Title: KCNT1, Potassium channel subfamily T member 1, Homo sapiens

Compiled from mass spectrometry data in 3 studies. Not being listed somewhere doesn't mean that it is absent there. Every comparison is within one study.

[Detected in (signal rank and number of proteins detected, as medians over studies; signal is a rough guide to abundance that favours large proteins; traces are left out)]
* Merkel cell carcinoma xenograft tumor (Homo sapiens with Mus musculus)	rank 3900 of 11000 (1 study)
* prefrontal cortex	rank 4400 of 8500 (1 study)

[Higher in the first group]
* day 8 vs day 0 of neuronal differentiation, in H9 human embryonic stem cells differentiating into induced neurons by NGN2 induction: 1.6x (n=2)
* day 10 vs day 0 of neuronal differentiation, in H9 human embryonic stem cells differentiating into induced neurons by NGN2 induction: 2.2x (n=2)
* day 12 vs day 0 of neuronal differentiation, in H9 human embryonic stem cells differentiating into induced neurons by NGN2 induction: 2.1x (n=2)